gamma-Glutamylthreonine

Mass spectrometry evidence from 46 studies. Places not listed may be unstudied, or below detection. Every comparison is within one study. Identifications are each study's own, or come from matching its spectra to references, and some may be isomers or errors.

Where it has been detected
blood plasma (Homo sapiens) — 12 studies
blood serum (Homo sapiens) — 5 studies
blood plasma (Mus musculus) — 4 studies
urine (Homo sapiens) — 3 studies
blood serum (Mus musculus) — 3 studies
skeletal muscle (Bos taurus) — 2 studies
cecal contents (Mus musculus) — 2 studies
right ventricle (Rattus norvegicus) — 2 studies
MDCK cells (Canis lupus familiaris) — 1 study
latex (Hevea brasiliensis) — 1 study
blood serum (Homo sapiens with Plasmodium falciparum) — 1 study
feces (Homo sapiens) — 1 study
fallopian tube epithelial cells (Homo sapiens) — 1 study
ovarian cancer cells (Homo sapiens) — 1 study
cerebrospinal fluid (Homo sapiens) — 1 study
IMR-90 cells (Homo sapiens) — 1 study
lung (Mus musculus) — 1 study
blood (Mus musculus) — 1 study
feces (Mus musculus) — 1 study
blood plasma (Mus musculus with Plasmodium chabaudi) — 1 study
cecum (Mus musculus with Escherichia coli) — 1 study
cecum (Mus musculus) — 1 study
cultured kidney cells (Mus musculus) — 1 study
heart (Mus musculus) — 1 study
colon contents (Mus musculus) — 1 study
colon mucosa (Mus musculus) — 1 study
proximal small intestine contents (Mus musculus) — 1 study
mid small intestine contents (Mus musculus) — 1 study
distal small intestine contents (Mus musculus) — 1 study
bronchoalveolar lavage fluid (Mus musculus) — 1 study
liver (Mus musculus) — 1 study
rumen fluid (Ovis aries) — 1 study
cultured cells (Porphyromonas gingivalis) — 1 study
hippocampus (Rattus norvegicus) — 1 study
blood plasma (Rattus norvegicus) — 1 study
feces (microbial community with Homo sapiens) — 1 study

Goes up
serum of male C57BL/6 STAM-model mice at 10 weeks of age; STZ plus high-fat diet (STAM) vs control at 10 weeks of age: 1.7× (n=5)
luminal contents of the cecum of C57BL/6 mice; amoxicillin vs vehicle: 10× (n=6)
luminal contents of the colon of C57BL/6 mice; amoxicillin vs vehicle: 8.9× (n=5)
heart tissue of mice; transverse aortic constriction vs sham surgery, both on vehicle: 21× (n=4)

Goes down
EDTA blood plasma of 10-month-old male db/db mice vs EDTA blood plasma of 10-month-old male db/m mice; db/db diabetic vs db/m control, both at night (ZT17): 3× (n=3)
blood plasma of healthy adults with overweight or obesity; low-dose glucagon infusion 4 h vs before infusion: 1.6× (n=11)
blood plasma of healthy adults with overweight or obesity; low-dose glucagon infusion 71 h vs before infusion: 2.2× (n=11)
blood plasma of healthy adults with overweight or obesity; high-dose glucagon infusion 4 h vs before infusion: 1.7× (n=10)
blood plasma of healthy adults with overweight or obesity; high-dose glucagon infusion 71 h vs before infusion: 3× (n=10); this study has 2 more such comparisons
serum of patients tested for SARS-CoV-2; moderate COVID-19 vs SARS-CoV-2 negative: 1.8× (n=15)
serum of patients tested for SARS-CoV-2; severe COVID-19 vs SARS-CoV-2 negative: 1.9× (n=15)
canine MDCK kidney cells; Exoc5 knockdown vs control: 2.5× (n=6)